CD109 CD109 molecule, Sus scrofa

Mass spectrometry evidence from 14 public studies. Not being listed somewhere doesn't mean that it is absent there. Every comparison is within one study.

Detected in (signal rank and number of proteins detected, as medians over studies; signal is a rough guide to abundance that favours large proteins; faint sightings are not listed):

  granulosa cells | rank 300 of 3100 (1 study)
  blood plasma | rank 200 of 1000 (1 study)
  anterior pituitary cells | rank 660 of 6400 (1 study)
  cerebrospinal fluid | rank 360 of 740 (1 study)
  lung | rank 960 of 4200 (2 studies, 900 to 1000)
  artery | rank 830 of 2100 (1 study)
  lung lower lobe | rank 1000 of 3200 (1 study)
  lung upper lobe | rank 1100 of 2900 (1 study)
  lung | rank 1500 of 4600 (1 study)
  longissimus dorsi muscle | rank 2000 of 5100 (1 study)
  pancreatic ductal organoids | rank 2600 of 8300 (1 study)
  right atrium | rank 2600 of 5200 (1 study)
  left atrium | rank 2700 of 5200 (1 study)
  caudate nucleus | rank 2900 of 5100 (1 study)
  right ventricle | rank 3100 of 5000 (1 study)
  endometrium | rank 3200 of 5100 (1 study)
  left ventricle | rank 3500 of 5000 (1 study)

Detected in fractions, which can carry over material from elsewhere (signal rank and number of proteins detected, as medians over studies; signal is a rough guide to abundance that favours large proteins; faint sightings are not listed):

  blood serum, depleted of abundant proteins | rank 110 of 390 (1 study)

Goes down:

  longissimus dorsi muscle of large-body Lijiang pigs | 6 months vs 0 months old, large-body Lijiang pigs | 2.2-fold (n=3)
  longissimus dorsi muscle of small-body Lijiang pigs | 6 months vs 0 months old, small-body Lijiang pigs | 1.8-fold (n=3)